# Gprin1 G protein-regulated inducer of neurite outgrowth 1, Rattus norvegicus

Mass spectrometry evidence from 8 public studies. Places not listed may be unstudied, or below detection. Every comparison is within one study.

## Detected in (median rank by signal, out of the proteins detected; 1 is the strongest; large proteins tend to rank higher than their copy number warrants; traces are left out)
- neurointermediate lobe of pituitary  no. 240 of 7000 (1 study)
- visual cortex  no. 220 of 1900 (1 study)
- frontal cortex  no. 780 of 4800 (1 study)
- cerebellum molecular layer  no. 1100 of 5100 (1 study)
- INS-1E cells  no. 1500 of 6300 (2 studies, 1300 to 1800)
- cerebellar white matter  no. 1600 of 4900 (1 study)
- PC12 cells  no. 1900 of 3900 (1 study)
- spinal cord  no. 3100 of 7100 (1 study)

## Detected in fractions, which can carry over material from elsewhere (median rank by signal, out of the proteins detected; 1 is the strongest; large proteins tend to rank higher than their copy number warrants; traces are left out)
- INS-1E cells, membranes  no. 1000 of 9300 (1 study)
- INS-1E cells, nucleus  no. 1100 of 9300 (1 study)

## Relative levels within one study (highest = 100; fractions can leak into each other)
- fractions of INS-1E cells: nucleus 100, membranes 69, whole 38, cytoplasm 7

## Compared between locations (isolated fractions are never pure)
- cytoplasm vs total lysate, in Rattus norvegicus INS-1E cells: 6.4× lower (n=3)
- nucleus vs total lysate, in Rattus norvegicus INS-1E cells: 2.5× higher (n=3)